== Inhibitor of nuclear factor kappa-B kinase subunit alpha (CWF19L1) in Gallus gallus [A0A8V0XYS4] ==

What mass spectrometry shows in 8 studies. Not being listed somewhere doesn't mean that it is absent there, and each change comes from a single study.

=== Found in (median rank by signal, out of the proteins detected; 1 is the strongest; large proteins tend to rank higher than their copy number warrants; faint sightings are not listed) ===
* midbrain: no. 1100 of 5800 (1 study)
* DT40 cells: no. 1500 of 5100 (2 studies, 1400 to 1700)
* chondrogenic micromass culture: no. 1900 of 5900 (1 study)
* embryonic fibroblasts: no. 1300 of 2300 (1 study)
* liver: no. 2000 of 5300 (1 study)
* brain: no. 3300 of 6300 (1 study)

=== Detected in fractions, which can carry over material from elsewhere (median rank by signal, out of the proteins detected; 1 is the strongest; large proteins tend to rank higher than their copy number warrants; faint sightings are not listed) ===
* DT40 cells, chromatin: no. 1200 of 4200 (1 study)

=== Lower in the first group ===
* day 15 vs day 1 of chondrogenic culture, in chondrogenic micromass cultures from chicken embryonic limb bud chondroprogenitor cells: 1.5x (n=3)

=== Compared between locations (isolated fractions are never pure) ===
* migrasomes (collagen) vs cell body, in Gallus gallus embryo cells: 1.8x lower (n=3)
* migrasomes (trypsin) vs cell body, in Gallus gallus embryo cells: 1.9x lower (n=2)